# Equus caballus FKBP10, peptidylprolyl isomerase [A0A9L0T2S0]

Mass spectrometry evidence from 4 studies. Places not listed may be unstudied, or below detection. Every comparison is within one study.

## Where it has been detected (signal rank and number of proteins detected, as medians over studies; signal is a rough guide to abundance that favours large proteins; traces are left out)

myofibroblasts: #360 of 3200 (1 study)
common digital extensor tendon: #1500 of 3800 (1 study)
articular cartilage: #1300 of 3000 (1 study)
endometrium: #1100 of 2000 (1 study)
superficial digital flexor tendon: #1700 of 4600 (1 study)
deep digital flexor tendon: #1800 of 3900 (1 study)